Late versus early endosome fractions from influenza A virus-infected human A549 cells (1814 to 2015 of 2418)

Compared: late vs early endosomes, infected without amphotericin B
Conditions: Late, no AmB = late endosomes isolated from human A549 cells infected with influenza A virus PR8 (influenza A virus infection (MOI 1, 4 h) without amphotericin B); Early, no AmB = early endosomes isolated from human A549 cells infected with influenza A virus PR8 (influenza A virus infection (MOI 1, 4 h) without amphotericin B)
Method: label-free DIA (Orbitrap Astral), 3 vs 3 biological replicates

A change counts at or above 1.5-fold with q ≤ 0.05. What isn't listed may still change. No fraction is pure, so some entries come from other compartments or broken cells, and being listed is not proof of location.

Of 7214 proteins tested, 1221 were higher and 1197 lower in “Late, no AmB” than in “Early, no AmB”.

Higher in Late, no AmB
ATG2A: 1.8x, 3/3 agree; TUFT1: 1.8x, 3/3 agree; VAMP3: 1.8x, 3/3 agree; BSCL2: 1.8x, 3/3 agree; VWA8: 1.8x, 3/3 agree; RELA: 1.8x, 3/3 agree; UBE2E3: 1.8x, 3/3 agree; N4BP1: 1.8x, 3/3 agree; ALDH4A1: 1.8x, 3/3 agree; GLTP: 1.8x, 3/3 agree; PRTFDC1: 1.8x, 3/3 agree; SLC25A10: 1.8x, 3/3 agree.
C9orf72: 1.8x, 3/3 agree; BAG5: 1.8x, 3/3 agree; NADK2: 1.7x, 3/3 agree; AK4: 1.7x, 3/3 agree; ESYT3: 1.7x, 3/3 agree; OXCT1: 1.7x, 3/3 agree; RUNDC1: 1.7x, 3/3 agree; BCL2L1: 1.7x, 3/3 agree; CHEK1: 1.7x, 3/3 agree; PCK2: 1.7x, 3/3 agree; GLOD4: 1.7x, 3/3 agree; DNAH2: 1.7x, 3/3 agree.
SLC9A8: 1.7x, 3/3 agree; PLCXD1: 1.7x, 3/3 agree; A2ML1: 1.7x, 3/3 agree; TMT1B: 1.7x, 3/3 agree; FOSL2: 1.7x, 3/3 agree; MFSD4B: 1.7x, 3/3 agree; MTAP: 1.7x, 3/3 agree; VPS37A: 1.7x, 3/3 agree; PIBF1: 1.7x, 3/3 agree; NIPSNAP3A: 1.7x, 3/3 agree; CAMSAP3: 1.7x, 2/2 agree; TBC1D9B: 1.7x, 3/3 agree.
RUBCN: 1.7x, 3/3 agree; TOM1L2: 1.7x, 3/3 agree; ANXA5: 1.7x, 3/3 agree; ME3: 1.7x, 3/3 agree; NUMA1: 1.7x, 3/3 agree; TACO1: 1.7x, 3/3 agree; KEAP1: 1.7x, 3/3 agree; ADNP: 1.7x, 3/3 agree; KIAA0319L: 1.7x, 3/3 agree; TRRAP: 1.7x, 3/3 agree; SLC25A12: 1.7x, 3/3 agree; ATP5MG: 1.7x, 3/3 agree.
PSAT1: 1.7x, 3/3 agree; PLA2G4E: 1.7x, 3/3 agree; SLC10A4: 1.7x, 3/3 agree; NUP54: 1.7x, 3/3 agree; PC: 1.7x, 3/3 agree; THNSL1: 1.7x, 3/3 agree; ALOXE3: 1.7x, 3/3 agree; PMPCA: 1.7x, 3/3 agree; HMGB2: 1.7x, 3/3 agree; ARIH2: 1.7x, 3/3 agree; HAGH: 1.7x, 3/3 agree; ARV1: 1.7x, 3/3 agree.
TTC27: 1.7x, 3/3 agree; PTGR1: 1.7x, 3/3 agree; RTN4IP1: 1.7x, 3/3 agree; ANXA7: 1.7x, 3/3 agree; VCL: 1.7x, 3/3 agree; HPS3: 1.7x, 3/3 agree; UBASH3B: 1.7x, 3/3 agree; ACOT9: 1.7x, 3/3 agree; ETFDH: 1.7x, 3/3 agree; ATP9B: 1.7x, 3/3 agree; TRIM34: 1.7x, 2/2 agree; PADI2: 1.7x, 3/3 agree.
PM20D2: 1.7x, 3/3 agree; IMPDH2: 1.7x, 3/3 agree; SLIRP: 1.7x, 3/3 agree; ABHD4: 1.7x, 3/3 agree; KMT2A: 1.7x, 3/3 agree; HPS5: 1.7x, 3/3 agree; NDUFV1: 1.7x, 3/3 agree; CHMP2B: 1.7x, 3/3 agree; FAH: 1.7x, 3/3 agree; DECR1: 1.7x, 3/3 agree; ABT1: 1.7x, 2/2 agree; PDHA1: 1.7x, 3/3 agree.
SLC43A2: 1.7x, 3/3 agree; ACSF3: 1.7x, 3/3 agree; PDPR: 1.7x, 3/3 agree; FBXL2: 1.7x, 3/3 agree; UGP2: 1.7x, 3/3 agree; COL18A1: 1.7x, 3/3 agree; CTDSP1: 1.7x, 3/3 agree; DERPC: 1.7x, 3/3 agree; ENOPH1: 1.7x, 3/3 agree; TRIM32: 1.7x, 3/3 agree; ME1: 1.7x, 3/3 agree; BLOC1S5: 1.7x, 2/2 agree.
ATP9A: 1.7x, 3/3 agree; ATP6V0A4: 1.7x, 3/3 agree; CAPN2: 1.7x, 3/3 agree; AP4E1: 1.7x, 3/3 agree; SLC39A3: 1.7x, 3/3 agree.

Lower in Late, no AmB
PPM1G: 1.7x, 3/3 agree; SGCB: 1.7x, 3/3 agree; XPR1: 1.7x, 3/3 agree; M6PR: 1.7x, 3/3 agree; MIA2: 1.7x, 3/3 agree; PXK: 1.7x, 3/3 agree; CYB5R1: 1.7x, 3/3 agree; RIPK4: 1.7x, 3/3 agree; DAPK3: 1.7x, 3/3 agree; XRCC4: 1.7x, 2/2 agree; RASSF10: 1.7x, 2/2 agree; GLT8D1: 1.7x, 3/3 agree; FBL: 1.7x, 3/3 agree; COG7: 1.7x, 3/3 agree; ZNF207: 1.7x, 3/3 agree; TMEM92: 1.7x, 3/3 agree; PES1: 1.7x, 3/3 agree; TCERG1: 1.7x, 3/3 agree; COG5: 1.7x, 3/3 agree; NRP2: 1.7x, 3/3 agree; ELFN2: 1.7x, 3/3 agree.
SPPL3: 1.7x, 3/3 agree; PARP2: 1.7x, 3/3 agree; RELL1: 1.7x, 3/3 agree; ROR2: 1.7x, 3/3 agree; KIDINS220: 1.7x, 3/3 agree; CTTNBP2NL: 1.7x, 3/3 agree; AGAP1: 1.7x, 3/3 agree; CERS1: 1.7x, 3/3 agree; TAPT1: 1.7x, 3/3 agree; MAP4K3: 1.7x, 3/3 agree; MYL12B/MYL12A: 1.7x, 3/3 agree; SDF2: 1.7x, 3/3 agree; non-specific serine/threonine protein kinase (B4E2V3): 1.7x, 3/3 agree; RPL23A: 1.7x, 3/3 agree; FAM20C: 1.7x, 3/3 agree; RPS4X: 1.7x, 3/3 agree; STK24: 1.7x, 3/3 agree; CNOT7: 1.7x, 3/3 agree; SLC4A1AP: 1.7x, 3/3 agree; JAG1: 1.7x, 3/3 agree; SLC35A2: 1.6x, 3/3 agree.
RBM42: 1.6x, 3/3 agree; ACOT8: 1.6x, 3/3 agree; PLS3: 1.6x, 3/3 agree; NAT10: 1.6x, 3/3 agree; KIF13B: 1.6x, 3/3 agree; MYL6: 1.6x, 3/3 agree; COG6: 1.6x, 3/3 agree; IGFBP6: 1.6x, 3/3 agree; EVI5: 1.6x, 3/3 agree; AMIGO2: 1.6x, 3/3 agree; IRS2: 1.6x, 3/3 agree; TOMM70: 1.6x, 3/3 agree; TMEM214: 1.6x, 3/3 agree; SPATS2: 1.6x, 3/3 agree; B9D2: 1.6x, 3/3 agree; ZFYVE9: 1.6x, 3/3 agree; NELFE: 1.6x, 3/3 agree; TBL2: 1.6x, 3/3 agree; SEPTIN10: 1.6x, 3/3 agree; RPL13: 1.6x, 3/3 agree; CAPRIN1: 1.6x, 3/3 agree.
DDX39B: 1.6x, 3/3 agree; RPL22: 1.6x, 3/3 agree; ZC2HC1A: 1.6x, 3/3 agree; ATP2C1: 1.6x, 3/3 agree; VASP: 1.6x, 3/3 agree; FARP2: 1.6x, 3/3 agree; AGAP3: 1.6x, 3/3 agree; PALS1: 1.6x, 3/3 agree; HNRNPLL: 1.6x, 3/3 agree; EXD2: 1.6x, 3/3 agree; CADM1: 1.6x, 3/3 agree; RHBDF2: 1.6x, 3/3 agree; AGPAT5: 1.6x, 3/3 agree; BCAP29: 1.6x, 3/3 agree; NOP16: 1.6x, 3/3 agree; ARPC5: 1.6x, 3/3 agree; TRIM47: 1.6x, 3/3 agree; EIF1B/EIF1: 1.6x, 3/3 agree; ARID4A: 1.6x, 3/3 agree; RPS13: 1.6x, 3/3 agree; POLR1E: 1.6x, 3/3 agree.
MGAT5: 1.6x, 3/3 agree; SDK2: 1.6x, 3/3 agree; MYO5C: 1.6x, 3/3 agree; MTDH: 1.6x, 3/3 agree; EXOC5: 1.6x, 3/3 agree; GRAMD1A: 1.6x, 3/3 agree; VRK2: 1.6x, 3/3 agree; RUFY1: 1.6x, 3/3 agree; FHL2: 1.6x, 3/3 agree; PDRG1: 1.6x, 3/3 agree; CISD1: 1.6x, 3/3 agree; RPS19BP1: 1.6x, 3/3 agree; PPP1R12B: 1.6x, 3/3 agree; FAM171B: 1.6x, 3/3 agree; CDC42BPA: 1.6x, 3/3 agree; EIF2D: 1.6x, 3/3 agree; UTP18: 1.6x, 3/3 agree.